AHCY, Adenosylhomocysteinase in Sus scrofa

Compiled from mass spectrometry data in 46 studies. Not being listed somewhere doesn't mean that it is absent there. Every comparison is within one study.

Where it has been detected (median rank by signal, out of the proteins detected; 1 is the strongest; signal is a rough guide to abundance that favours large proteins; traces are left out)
• pituitary gland  no. 100 of 6400 (1 study)
• IPEC-J2 cells  no. 72 of 2000 (1 study)
• kidney  no. 97 of 3300 (1 study)
• IPEC-J2 cells (Sus scrofa with Salmonella enterica)  no. 79 of 2100 (1 study)
• peripheral blood mononuclear cells  no. 110 of 2800 (1 study)
• endometrium  no. 190 of 5100 (1 study)
• pancreatic ductal organoids  no. 260 of 8300 (1 study)
• adenohypophysis  no. 150 of 2600 (1 study)
• pancreas  no. 300 of 6500 (2 studies, 270 to 330)
• Sertoli cells  no. 29 of 59 (1 study)
• granulosa cells  no. 250 of 3700 (2 studies, 74 to 430)
• liver  no. 260 of 3700 (2 studies, 210 to 310)
• airway leukocytes  no. 240 of 2400 (1 study)
• anterior pituitary cells  no. 400 of 6400 (1 study)
• liver  no. 200 of 1500 (1 study)
• lung lower lobe  no. 300 of 3200 (1 study)
• retina  no. 140 of 630 (2 studies)
• lung  no. 310 of 2800 (2 studies, 89 to 540)
• right atrium  no. 430 of 5200 (1 study)
• lung  no. 390 of 4200 (2 studies, 230 to 560)
• lung upper lobe  no. 330 of 2900 (1 study)
• caudate nucleus  no. 440 of 5100 (1 study)
• jejunum (Sus scrofa domesticus with Porcine epidemic diarrhea virus)  no. 240 of 1300 (1 study)
• left atrium  no. 490 of 5200 (1 study)
• jejunum  no. 270 of 1300 (1 study)
• duodenum  no. 450 of 3500 (1 study)
• cerebral cortex  no. 530 of 4600 (1 study)
• right ventricle  no. 610 of 5000 (1 study)
• muscle satellite cells  no. 460 of 2700 (1 study)
• fermented sausage (Sus scrofa with Lactococcus lactis)  no. 400 of 1900 (1 study)
• left ventricle  no. 650 of 5000 (1 study)
• distal colon  no. 520 of 3200 (1 study)
• artery  no. 430 of 2100 (1 study)
• jejunum  no. 590 of 3500 (1 study)
• oocytes  no. 450 of 1700 (1 study)
• cecum  no. 660 of 3500 (1 study)
• stomach pylorus  no. 640 of 3000 (1 study)
• heart left ventricle  no. 580 of 2400 (2 studies, 560 to 600)
• longissimus dorsi muscle  no. 880 of 5100 (1 study)
• heart  no. 570 of 1700 (3 studies, 410 to 770)
• skeletal muscle  no. 650 of 2100 (3 studies, 620 to 730)
• ileum  no. 840 of 3300 (1 study)
• sperm  no. 580 of 1500 (2 studies, 300 to 860)
• sperm  no. 700 of 1700 (1 study)
• triceps brachii muscle  no. 530 of 950 (1 study)
• biceps femoris muscle  no. 520 of 910 (1 study)
• skeletal muscle (upper arm)  no. 740 of 1600 (1 study)
• skeletal muscle (thigh)  no. 770 of 1700 (1 study)
• proximal colon  no. 1100 of 3500 (1 study)
• small intestine submucosa  no. 700 of 1300 (1 study)
• breast  no. 910 of 2200 (1 study)
• heart  no. 810 of 1400 (1 study)
• vocal fold  no. 1100 of 1600 (1 study)

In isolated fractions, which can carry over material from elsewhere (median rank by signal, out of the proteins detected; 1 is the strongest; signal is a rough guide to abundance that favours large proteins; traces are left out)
• liver, cytosol  no. 140 of 1300 (1 study)
• kidney, cytosol  no. 230 of 1600 (1 study)
• artery, decellularized extracellular matrix  no. 470 of 2400 (1 study)
• liver, microsomes  no. 390 of 1600 (1 study)
• gastric parietal cells, tubulovesicles  no. 650 of 2400 (1 study)
• gastric parietal cells, stimulation-associated vesicles  no. 690 of 2400 (1 study)

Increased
• abdominal sepsis with early APRV vs sham laparotomy [blood plasma of female Yorkshire pigs depleted of abundant proteins, 36 h into the experiment]: 3.6-fold (n=4)
• 6 months vs 0 months old, small-body Lijiang pigs [longissimus dorsi muscle of small-body Lijiang pigs]: 1.5-fold (n=3)
• DMD exon 52 deletion vs wild type, younger than 1 week [skeletal muscle of domestic pigs]: 1.6-fold (n=4)